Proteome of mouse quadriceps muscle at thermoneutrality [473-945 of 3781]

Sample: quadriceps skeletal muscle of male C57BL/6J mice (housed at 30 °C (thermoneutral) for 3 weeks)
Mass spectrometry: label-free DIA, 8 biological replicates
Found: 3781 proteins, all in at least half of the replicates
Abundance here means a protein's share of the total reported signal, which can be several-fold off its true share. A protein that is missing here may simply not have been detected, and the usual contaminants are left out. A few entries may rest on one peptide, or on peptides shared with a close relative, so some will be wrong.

Gene,Protein,Share (ppm)
Carns1,Carnosine synthase 1,110
Cd36,Platelet glycoprotein 4,110
Pdhx,"Pyruvate dehydrogenase protein X component, mitochondrial",110
Mastl,Serine/threonine-protein kinase greatwall,100
Rpl12,Large ribosomal subunit protein uL11,100
Adsl,Adenylosuccinate lyase,100
Lmcd1,LIM and cysteine-rich domains protein 1,100
Lman2,Vesicular integral-membrane protein VIP36,100
Sar1a/Sar1b,Small COPII coat GTPase SAR1A,100
Exoc2,Exocyst complex component 2,100
Cmya5,Cardiomyopathy-associated protein 5,100
Adh5,Alcohol dehydrogenase class-3,100
Ndufb3,NADH dehydrogenase [ubiquinone] 1 beta subcomplex subunit 3,100
Ppp3cb/Ppp3ca,Serine/threonine-protein phosphatase 2B catalytic subunit beta isoform,100
Ndufa12,NADH dehydrogenase [ubiquinone] 1 alpha subcomplex subunit 12,100
Ndufa9,"NADH dehydrogenase [ubiquinone] 1 alpha subcomplex subunit 9, mitochondrial",100
Camk2b/Camk2d/Camk2g,Calcium/calmodulin-dependent protein kinase type II subunit beta,100
Pdia3,Protein disulfide-isomerase A3,100
Synpo,Synaptopodin,100
Ctsb,Cathepsin B,100
Atl2,Atlastin-2,100
Msn/Rdx,Moesin,99
Prkaca/Prkacb,cAMP-dependent protein kinase catalytic subunit alpha,99
Coq8a,"Atypical kinase COQ8A, mitochondrial",99
Crat,Carnitine O-acetyltransferase,99
Ran,GTP-binding nuclear protein Ran,98
Me1,NADP-dependent malic enzyme,98
Ube2k,Ubiquitin-conjugating enzyme E2 K,97
Ndufb6,NADH dehydrogenase [ubiquinone] 1 beta subcomplex subunit 6,97
Ndufv3,"NADH dehydrogenase [ubiquinone] flavoprotein 3, mitochondrial",97
Arf5,ADP-ribosylation factor 5,97
Col12a1,Collagen alpha-1(XII) chain,97
Acot13,Acyl-coenzyme A thioesterase 13,97
Dhdh,"Trans-1,2-dihydrobenzene-1,2-diol dehydrogenase",95
Cndp2,Cytosolic non-specific dipeptidase,95
Synpo2l,Synaptopodin 2-like protein,94
Naxe,NAD(P)H-hydrate epimerase,94
Tkt,Transketolase,94
Cox7a2,"Cytochrome c oxidase subunit 7A2, mitochondrial",92
Smpx,Small muscular protein,92
Adh1,Alcohol dehydrogenase 1,91
Ppp3r1,Calcineurin subunit B type 1,91
Ces1d,Carboxylesterase 1D,91
Nampt,Nicotinamide phosphoribosyltransferase,91
Calu,Calumenin,90
Bgn,Biglycan,90
Atp5mg,"ATP synthase F(0) complex subunit g, mitochondrial",90
Npm1,Nucleophosmin,90
Capns1,Calpain small subunit 1,90
Cul2,Cullin-2,89
Dusp3,Dual specificity protein phosphatase 3,89
Hk2,Hexokinase-2,89
Dhrs7c,Dehydrogenase/reductase SDR family member 7C,89
Pon3,Serum paraoxonase/lactonase 3,89
Nid1,Nidogen-1,88
Dynll2,"Dynein light chain 2, cytoplasmic",88
Sms,Spermine synthase,88
Unc45b,Protein unc-45 homolog B,88
Sgca,Alpha-sarcoglycan,88
Smtnl2,Smoothelin-like protein 2,88
Kng1,Kininogen-1,88
mt-Nd3,NADH-ubiquinone oxidoreductase chain 3,87
Ankrd2,Ankyrin repeat domain-containing protein 2,87
Apoa4,Apolipoprotein A-IV,87
Serpinc1,Antithrombin-III,87
Aimp2,Aminoacyl tRNA synthase complex-interacting multifunctional protein 2,87
Lamc1,Laminin subunit gamma-1,87
Cavin4,Caveolae-associated protein 4,87
Rplp1,Large ribosomal subunit protein P1,87
Hdhd2,Haloacid dehalogenase-like hydrolase domain-containing protein 2,86
Blmh,Bleomycin hydrolase,85
Rac1/Rac2,Ras-related C3 botulinum toxin substrate 1,85
Rps25,Small ribosomal subunit protein eS25,85
Eif4h,Eukaryotic translation initiation factor 4H,85
Ndufb9,NADH dehydrogenase [ubiquinone] 1 beta subcomplex subunit 9,85
Bcat2,"Branched-chain-amino-acid aminotransferase, mitochondrial",84
Etfdh,"Electron transfer flavoprotein-ubiquinone oxidoreductase, mitochondrial",84
Ckb,Creatine kinase B-type,84
Ube2d1,Ubiquitin-conjugating enzyme E2 D1,84
Cnbp,CCHC-type zinc finger nucleic acid binding protein,84
Rpl18,Large ribosomal subunit protein eL18,84
Ybx3,Y-box-binding protein 3,84
Rpl26,Large ribosomal subunit protein uL24,83
Nap1l4,Nucleosome assembly protein 1-like 4,83
Prkar2a,cAMP-dependent protein kinase type II-alpha regulatory subunit,83
Cmbl,Carboxymethylenebutenolidase homolog,82
Rps14,Small ribosomal subunit protein uS11,82
Ppp2cb/Ppp2ca,Serine/threonine-protein phosphatase 2A catalytic subunit beta isoform,82
Hmgb1,High mobility group protein B1,81
Lmnb1/Lmnb2/Lmna,Lamin-B1,81
Esd,S-formylglutathione hydrolase,81
Ahsg,Alpha-2-HS-glycoprotein,81
Pdcd5,Programmed cell death protein 5,80
Pbxip1,Pre-B-cell leukemia transcription factor-interacting protein 1,80
Tecr,Very-long-chain enoyl-CoA reductase,80
Pdlim1,PDZ and LIM domain protein 1,80
Npepps,Puromycin-sensitive aminopeptidase,80
Vcl,Vinculin,80
Ube2d2b,Ubiquitin-conjugating enzyme E2 D2B,80
Ddt,D-dopachrome decarboxylase,79
Rps9,Small ribosomal subunit protein uS4,79
Ago4/Ago3,Protein argonaute-4,79
Xirp2,Xin actin-binding repeat-containing protein 2,79
Mug1,Murinoglobulin-1,79
Thop1,Thimet oligopeptidase,78
Phb2,Prohibitin-2,78
Tnni1,"Troponin I, slow skeletal muscle",78
Gart,Trifunctional purine biosynthetic protein adenosine-3,78
Rps12,Small ribosomal subunit protein eS12,78
Prxl2b,Prostamide/prostaglandin F synthase,77
Ppp1r3a,Protein phosphatase 1 regulatory subunit 3A,77
Col5a1,Collagen alpha-1(V) chain,77
Lamb1,Laminin subunit beta-1,77
Tom1l2,TOM1-like protein 2,76
Hspb7,Heat shock protein beta-7,76
Eif4a2/Eif4a1,Eukaryotic initiation factor 4A-II,76
Rpl14,Large ribosomal subunit protein eL14,76
Hibadh,"3-hydroxyisobutyrate dehydrogenase, mitochondrial",75
Fgg,Fibrinogen gamma chain,75
Ahcy,Adenosylhomocysteinase,75
Rpl10a,Large ribosomal subunit protein uL1,75
Asrgl1,Isoaspartyl peptidase/L-asparaginase,75
Hspg2,Basement membrane-specific heparan sulfate proteoglycan core protein,74
C3,Complement C3,74
Gpx3,Glutathione peroxidase 3,74
Pacsin3,Protein kinase C and casein kinase II substrate protein 3,74
Aimp1,Aminoacyl tRNA synthase complex-interacting multifunctional protein 1,74
Gsn,Gelsolin,74
Dpt,Dermatopontin,74
Sptan1,"Spectrin alpha chain, non-erythrocytic 1",74
Serpina1c,Alpha-1-antitrypsin 1-3,74
Nsfl1c,NSFL1 cofactor p47,74
Oxsr1,Serine/threonine-protein kinase OSR1,74
Aldh1a7/Aldh1a1/Aldh2/…,"Aldehyde dehydrogenase, cytosolic 1",74
Aifm1,"Apoptosis-inducing factor 1, mitochondrial",74
Serbp1,SERPINE1 mRNA-binding protein 1,73
Arf2,ADP-ribosylation factor 2,73
Klhl40,Kelch-like protein 40,73
Aldh4a1,"Delta-1-pyrroline-5-carboxylate dehydrogenase, mitochondrial",73
Impa1,Inositol monophosphatase 1,73
Rps2,Small ribosomal subunit protein uS5,72
Anxa11,Annexin A11,72
Rpl7,Large ribosomal subunit protein uL30,72
Mcpt4,Mast cell protease 4,72
Dars1,"Aspartate--tRNA ligase, cytoplasmic",72
Adk,Adenosine kinase,72
Gstm2/Gstm3/Gstm4,Glutathione S-transferase Mu 2,72
Scrn3,Secernin-3,72
Paics,Bifunctional phosphoribosylaminoimidazole carboxylase/phosphoribosylaminoimidazole succinocarboxamide synthetase,71
Capn1,Calpain-1 catalytic subunit,71
Hspb8,Heat shock protein beta-8,71
Ca2,Carbonic anhydrase 2,71
Rpl13,Large ribosomal subunit protein eL13,71
Zbtb41,Zinc finger and BTB domain-containing protein 41,71
Ddx3y/Ddx3x,ATP-dependent RNA helicase DDX3Y,70
Cdc42,Cell division control protein 42 homolog,70
Nol3,Nucleolar protein 3,70
Psmb1,Proteasome subunit beta type-1,70
Hnrnpa0,Heterogeneous nuclear ribonucleoprotein A0,70
Map4,Microtubule-associated protein 4,70
Capn2,Calpain-2 catalytic subunit,70
Atp6v1b2,"V-type proton ATPase subunit B, brain isoform",70
Ankrd13a,Ankyrin repeat domain-containing protein 13A,70
Lgalsl,Galectin-related protein,69
Pgam1,Phosphoglycerate mutase 1,69
Pdia6,Protein disulfide-isomerase A6,69
Glrx3,Glutaredoxin-3,69
Ndufb1,NADH dehydrogenase [ubiquinone] 1 beta subcomplex subunit 1,69
Pfn2,Profilin-2,69
Ndufa11,NADH dehydrogenase [ubiquinone] 1 alpha subcomplex subunit 11,68
Gc,Vitamin D-binding protein,68
Txnrd1,"Thioredoxin reductase 1, cytoplasmic",68
Mpi,Mannose-6-phosphate isomerase,68
Fgb,Fibrinogen beta chain,67
Ak3,"GTP:AMP phosphotransferase AK3, mitochondrial",67
Ube2m,NEDD8-conjugating enzyme Ubc12,67
Taldo1,Transaldolase,67
Fga,Fibrinogen alpha chain,67
Itgb1bp1,Integrin beta-1-binding protein 1,67
Hspa4,Heat shock 70 kDa protein 4,67
Apoe,Apolipoprotein E,66
Rhoc/Rhoa,Rho-related GTP-binding protein RhoC,66
Hnrnpu,Heterogeneous nuclear ribonucleoprotein U,66
Vwa8,von Willebrand factor A domain-containing protein 8,66
Lamb2,Laminin subunit beta-2,66
Nit2,Omega-amidase NIT2,65
Myoz2,Myozenin-2,65
Rps19,Small ribosomal subunit protein eS19,65
Rpl9,Large ribosomal subunit protein uL6,65
Mustn1,Musculoskeletal embryonic nuclear protein 1,65
Rdx,Radixin,65
Limch1,LIM and calponin homology domains-containing protein 1,65
Mypn,Myopalladin,65
Psma7,Proteasome subunit alpha type-7,65
Dctn2,Dynactin subunit 2,65
Trap1,"Heat shock protein 75 kDa, mitochondrial",65
S100a10,Protein S100-A10,65
Gmpr,GMP reductase 1,65
Pcca,"Propionyl-CoA carboxylase alpha chain, mitochondrial",65
Plpbp,Pyridoxal phosphate homeostasis protein,64
Lrrc20,Leucine-rich repeat-containing protein 20,64
Atic,Bifunctional purine biosynthesis protein ATIC,64
Prep,Prolyl endopeptidase,64
Ppp1ca/Ppp1cb/Ppp1cc,Serine/threonine-protein phosphatase PP1-alpha catalytic subunit,64
Ddx17/Ddx5,Probable ATP-dependent RNA helicase DDX17,63
Nptn,Neuroplastin,63
Myl6b,Myosin light chain 6B,63
Glrx5,"Glutaredoxin-related protein 5, mitochondrial",63
Psmc6,26S proteasome regulatory subunit 10B,63
Glul,Glutamine synthetase,63
Rars1,"Arginine--tRNA ligase, cytoplasmic",63
Usp5,Ubiquitin carboxyl-terminal hydrolase 5,63
Eprs1,Bifunctional glutamate/proline--tRNA ligase,62
Arhgap10,Rho GTPase-activating protein 10,62
Rps3a,Small ribosomal subunit protein eS1,62
Mccc1,"Methylcrotonoyl-CoA carboxylase subunit alpha, mitochondrial",62
Akr7a2,Aflatoxin B1 aldehyde reductase member 2,62
Rpl7a,Large ribosomal subunit protein eL8,62
Oat,"Ornithine aminotransferase, mitochondrial",62
Pcbp2,Poly(rC)-binding protein 2,62
Igf2r,Cation-independent mannose-6-phosphate receptor,62
Oplah,5-oxoprolinase,62
Hnrnpa3,Heterogeneous nuclear ribonucleoprotein A3,62
Pc,"Pyruvate carboxylase, mitochondrial",62
Cacnb3/Cacnb4/Cacnb1,Voltage-dependent L-type calcium channel subunit beta-3,62
Slc25a20,Mitochondrial carnitine/acylcarnitine carrier protein,62
Carnmt1,Carnosine N-methyltransferase,62
Glud1,"Glutamate dehydrogenase 1, mitochondrial",62
Napa,Alpha-soluble NSF attachment protein,61
Klhl31,Kelch-like protein 31,61
Fbp2,"Fructose-1,6-bisphosphatase isozyme 2",61
Macroh2a1,Core histone macro-H2A.1,61
Dbt,"Lipoamide acyltransferase component of branched-chain alpha-keto acid dehydrogenase complex, mitochondrial",61
Glod4,Glyoxalase domain-containing protein 4,61
Tagln,Transgelin,61
Rab7a,Ras-related protein Rab-7a,60
Eif2s1,Eukaryotic translation initiation factor 2 subunit 1,60
Pccb,"Propionyl-CoA carboxylase beta chain, mitochondrial",60
Chchd2,Coiled-coil-helix-coiled-coil-helix domain-containing protein 2,60
Itpr3,"Inositol 1,4,5-trisphosphate-gated calcium channel ITPR3",60
Clip1,CAP-Gly domain-containing linker protein 1,60
Anxa1,Annexin A1,60
Cavin2,Caveolae-associated protein 2,60
Acot2,"Acyl-coenzyme A thioesterase 2, mitochondrial",60
Map3k20,Mitogen-activated protein kinase kinase kinase 20,60
Pgls,6-phosphogluconolactonase,60
Usp14,Ubiquitin carboxyl-terminal hydrolase 14,60
Ppa1,Inorganic pyrophosphatase,60
Nars1,"Asparagine--tRNA ligase, cytoplasmic",60
Eif3j1/Eif3j2,Eukaryotic translation initiation factor 3 subunit J-A,60
Mlip,Muscular LMNA-interacting protein,59
Rab11b,Ras-related protein Rab-11B,59
Cltc,Clathrin heavy chain 1,59
Cpt2,"Carnitine O-palmitoyltransferase 2, mitochondrial",59
Rps17,Small ribosomal subunit protein eS17,59
Rps18,Small ribosomal subunit protein uS13,58
Atp5f1e,"ATP synthase F(1) complex subunit epsilon, mitochondrial",58
Rpl23,Large ribosomal subunit protein uL14,58
Mpst,3-mercaptopyruvate sulfurtransferase,58
Auh,"Methylglutaconyl-CoA hydratase, mitochondrial",58
Serpinh1,Serpin H1,58
Tagln2,Transgelin-2,58
Rpn1,Dolichyl-diphosphooligosaccharide--protein glycosyltransferase subunit 1,57
Aco1,Cytoplasmic aconitate hydratase,57
Slc35e3,Solute carrier family 35 member E3,57
Dnaja2,DnaJ homolog subfamily A member 2,57
Rps13,Small ribosomal subunit protein uS15,57
Psma1,Proteasome subunit alpha type-1,57
Nedd8,Ubiquitin-like protein NEDD8,57
Uchl3,Ubiquitin carboxyl-terminal hydrolase isozyme L3,57
Cbr1,Carbonyl reductase [NADPH] 1,57
Ftl1,Ferritin light chain 1,57
Atp1b2,Sodium/potassium-transporting ATPase subunit beta-2,57
Mtch2,Mitochondrial carrier homolog 2,57
Cfb,Complement factor B,56
Mdp1,Magnesium-dependent phosphatase 1,56
Myh11/Myh9,Myosin-11,56
Eml1,Echinoderm microtubule-associated protein-like 1,56
Aamdc,Mth938 domain-containing protein,56
Adipoq,Adiponectin,56
Hnrnpd,Heterogeneous nuclear ribonucleoprotein D0,56
Hibch,"3-hydroxyisobutyryl-CoA hydrolase, mitochondrial",56
Sgcb,Beta-sarcoglycan,56
Itpa,Inosine triphosphate pyrophosphatase,56
Dag1,Dystroglycan 1,56
Herc2,E3 ubiquitin-protein ligase HERC2,56
Rpl19,Large ribosomal subunit protein eL19,55
Rplp0,Large ribosomal subunit protein uL10,55
Macroh2a2/Macroh2a1,Core histone macro-H2A.2,55
Virma,Protein virilizer homolog,55
Acad8,"Isobutyryl-CoA dehydrogenase, mitochondrial",55
Anxa3,Annexin A3,55
Setd7,Histone-lysine N-methyltransferase SETD7,55
Nqo2,Ribosyldihydronicotinamide dehydrogenase [quinone],55
Ethe1,"Persulfide dioxygenase ETHE1, mitochondrial",55
Cyb5a,Cytochrome b5,55
St13,Hsc70-interacting protein,54
Rpl36,Large ribosomal subunit protein eL36,54
Cap2,Adenylyl cyclase-associated protein 2,54
Rps10,Small ribosomal subunit protein eS10,54
Prkaa2,5'-AMP-activated protein kinase catalytic subunit alpha-2,54
Tppp3,Tubulin polymerization-promoting protein family member 3,54
Sdr39u1,Epimerase family protein SDR39U1,54
Czib,CXXC motif containing zinc binding protein,54
Stbd1,Starch-binding domain-containing protein 1,54
Cep295,Centrosomal protein of 295 kDa,54
Acly,ATP-citrate synthase,54
Anxa7,Annexin A7,54
Sgcg,Gamma-sarcoglycan,54
Anp32b,Acidic leucine-rich nuclear phosphoprotein 32 family member B,54
Psmc1,26S proteasome regulatory subunit 4,54
Mrps23,Small ribosomal subunit protein mS23,54
Gstm5,Glutathione S-transferase Mu 5,54
Dusp23,Dual specificity protein phosphatase 23,54
Arpc4,Actin-related protein 2/3 complex subunit 4,54
Map2k3,Dual specificity mitogen-activated protein kinase kinase 3,54
Kgd4,Alpha-ketoglutarate dehydrogenase component 4,54
Tgm2,Protein-glutamine gamma-glutamyltransferase 2,53
Cab39l,Calcium-binding protein 39-like,53
Rpl22,Large ribosomal subunit protein eL22,53
Psma4,Proteasome subunit alpha type-4,53
Rps16,Small ribosomal subunit protein uS9,53
Acad10,Acyl-CoA dehydrogenase family member 10,53
Nt5c3a,Cytosolic 5'-nucleotidase 3A,53
Prkar1a,cAMP-dependent protein kinase type I-alpha regulatory subunit,53
Atp1a1,Sodium/potassium-transporting ATPase subunit alpha-1,52
Rprd1b,Regulation of nuclear pre-mRNA domain-containing protein 1B,52
Ncl,Nucleolin,52
Mecom,Histone-lysine N-methyltransferase MECOM,52
Atp5mj,"ATP synthase F(0) complex subunit j, mitochondrial",52
Speg,Striated muscle-specific serine/threonine-protein kinase,52
Snd1,Staphylococcal nuclease domain-containing protein 1,52
Kera/Fmod,Keratocan,52
Ppp3ca,Protein phosphatase 3 catalytic subunit alpha,52
S100a11,Protein S100-A11,52
Endod1,Endonuclease domain-containing 1 protein,52
Rpl11,Large ribosomal subunit protein uL5,52
Cisd2,CDGSH iron-sulfur domain-containing protein 2,51
Micos13,MICOS complex subunit MIC13,51
Tmed9,Transmembrane emp24 domain-containing protein 9,51
P03987,Ig gamma-3 chain C region,51
Aldh7a1,Alpha-aminoadipic semialdehyde dehydrogenase,51
Cacng1,Voltage-dependent calcium channel gamma-1 subunit,51
Rps11,Small ribosomal subunit protein uS17,51
Tst,Thiosulfate sulfurtransferase,51
Fahd2a,"Oxaloacetate tautomerase Fahd2a, mitochondrial",51
Fech,"Ferrochelatase, mitochondrial",51
Plin4,Perilipin-4,51
Hacd1,Very-long-chain (3R)-3-hydroxyacyl-CoA dehydratase 1,51
Get3,ATPase GET3,51
S100a4,Protein S100-A4,51
Letm1,Mitochondrial proton/calcium exchanger protein,51
Kpna4/Kpna3,Importin subunit alpha-3,51
Clu,Clusterin,50
Txnl1,Thioredoxin-like protein 1,50
Ide,Insulin-degrading enzyme,50
Acyp1,Acylphosphatase-1,50
Plg,Plasminogen,50
Ak5,Adenylate kinase isoenzyme 5,50
Hnrnpab,Heterogeneous nuclear ribonucleoprotein A/B,50
Ptges2,Prostaglandin E synthase 2,50
Hdgf,Hepatoma-derived growth factor,50
Rack1,Small ribosomal subunit protein RACK1,50
Eppk1/Plec,Epiplakin,50
Rab10,Ras-related protein Rab-10,50
Gcdh,"Glutaryl-CoA dehydrogenase, mitochondrial",50
Fabp5,Fatty acid-binding protein 5,50
Lap3,Cytosol aminopeptidase,50
Rmdn1,Regulator of microtubule dynamics protein 1,49
Erp44,Endoplasmic reticulum resident protein 44,49
Cst3,Cystatin-C,49
Sumo2/Sumo3,Small ubiquitin-related modifier 2,49
Mgst1,Microsomal glutathione S-transferase 1,49
Hint2,Adenosine 5'-monophosphoramidase HINT2,49
Ltf,Lactotransferrin,49
Col15a1,Collagen alpha-1(XV) chain,49
Rab5b,Ras-related protein Rab-5B,49
Pklr,Pyruvate kinase PKLR,49
Timm8a1,Mitochondrial import inner membrane translocase subunit Tim8 A,49
Pls3,Plastin-3,48
Txn2,"Thioredoxin, mitochondrial",48
Sec11a,Signal peptidase complex catalytic subunit SEC11A,48
Aprt,Adenine phosphoribosyltransferase,48
Nid2,Nidogen-2,48
Rps20,Small ribosomal subunit protein uS10,48
Tomm70,Mitochondrial import receptor subunit TOM70,48
Rpl17,Large ribosomal subunit protein uL22,48
Ppib,Peptidyl-prolyl cis-trans isomerase B,48
Rad23a/Rad23b,UV excision repair protein RAD23 homolog A,48
Hsd17b8,(3R)-3-hydroxyacyl-CoA dehydrogenase,48
Rab2a,Ras-related protein Rab-2A,48
Ube2b,Ubiquitin-conjugating enzyme E2 B,47
Nefm,Neurofilament medium polypeptide,47
Clmn,Calmin,47
Stim1,Stromal interaction molecule 1,47
Hnrnpk,Heterogeneous nuclear ribonucleoprotein K,47
Txndc17,Thioredoxin domain-containing protein 17,47
Cct3,T-complex protein 1 subunit gamma,47
Maob,Amine oxidase [flavin-containing] B,47
Lama4,Laminin subunit alpha-4,47
Endog,"Endonuclease G, mitochondrial",47
Gars1,Glycine--tRNA ligase,47
Prps1,Ribose-phosphate pyrophosphokinase 1,47
Eloc,Elongin-C,47
Tcp1,T-complex protein 1 subunit alpha,47
Pdap1,28 kDa heat- and acid-stable phosphoprotein,46
Ppid,Peptidyl-prolyl cis-trans isomerase D,46
Psma5,Proteasome subunit alpha type-5,46
Cept1,Choline/ethanolaminephosphotransferase 1,46
Capn3,Calpain-3,46
Prxl2a,Peroxiredoxin-like 2A,46
Dync1h1,Cytoplasmic dynein 1 heavy chain 1,46
Derl1,Derlin-1,46
Gmps,GMP synthase [glutamine-hydrolyzing],46
Dnajb4,DnaJ homolog subfamily B member 4,46
Cd81,CD81 antigen,46
Mtfp1,Mitochondrial fission process protein 1,46
Ptms,Parathymosin,46
Actr2,Actin-related protein 2,46
Bcl2l13,Bcl-2-like protein 13,46
Ppp2r2a,Serine/threonine-protein phosphatase 2A 55 kDa regulatory subunit B alpha isoform,45
Coq3,"Ubiquinone biosynthesis O-methyltransferase, mitochondrial",45
Tpm4,Tropomyosin alpha-4 chain,45
Myl12b,Myosin regulatory light chain 12B,45
Psma6,Proteasome subunit alpha type-6,45
Mapk12,Mitogen-activated protein kinase 12,45
Casq2,Calsequestrin-2,45
Rps27/Rps27l,Small ribosomal subunit protein eS27,45
Ppp1r13b,Apoptosis-stimulating of p53 protein 1,45
Apoh,Beta-2-glycoprotein 1,45
Gpx1,Glutathione peroxidase 1,45
Cops8,COP9 signalosome complex subunit 8,45
Nans,N-acetylneuraminate-9-phosphate synthase,45
Myo1c,Unconventional myosin-Ic,45
Cfd,Complement factor D,45
Dynlrb1,Dynein light chain roadblock-type 1,45
Col6a6,Collagen alpha-6(VI) chain,45
Psmd11,26S proteasome non-ATPase regulatory subunit 11,45
Ak2,"Adenylate kinase 2, mitochondrial",44
Ahsa1,Activator of 90 kDa heat shock protein ATPase homolog 1,44
Myh9,Myosin-9,44
Acacb,Acetyl-CoA carboxylase 2,44
Ptges3,Prostaglandin E synthase 3,44
Prkab2,5'-AMP-activated protein kinase subunit beta-2,44
Cse1l,Exportin-2,44
Gsta4/Gsta3,Glutathione S-transferase A4,44
Dusp29,Dual specificity phosphatase 29,44
Lonp1,"Lon protease homolog, mitochondrial",44
Btf3l4,Transcription factor BTF3 homolog 4,44
Bdh1,"D-beta-hydroxybutyrate dehydrogenase, mitochondrial",44
Map2k1,Dual specificity mitogen-activated protein kinase kinase 1,44
Sccpdh,Saccharopine dehydrogenase-like oxidoreductase,44
Kpna3,Importin subunit alpha-4,44
Psmd2,26S proteasome non-ATPase regulatory subunit 2,44
Mrpl12,Large ribosomal subunit protein bL12m,44
Rpl31,Large ribosomal subunit protein eL31,44
Arpp19,cAMP-regulated phosphoprotein 19,44
Ppp1cb,Serine/threonine-protein phosphatase PP1-beta catalytic subunit,44
Mtnd4,NADH-ubiquinone oxidoreductase chain 4,43
Rcn2,Reticulocalbin-2,43
Rnpep,Aminopeptidase B,43
Rpn2,Dolichyl-diphosphooligosaccharide--protein glycosyltransferase subunit 2,43
Psma3,Proteasome subunit alpha type-3,43
Tardbp,TAR DNA-binding protein 43,43
Tor1aip1,Torsin-1A-interacting protein 1,43
Eif2s2,Eukaryotic translation initiation factor 2 subunit 2,43
Rps23,Small ribosomal subunit protein uS12,43
Ssr1,Translocon-associated protein subunit alpha,43
Ly6c1,Lymphocyte antigen 6C1,43
Gpt,Alanine aminotransferase 1,43
Rictor,Rapamycin-insensitive companion of mTOR,43
Slc25a31,ADP/ATP translocase 4,43
Rsu1,Ras suppressor protein 1,43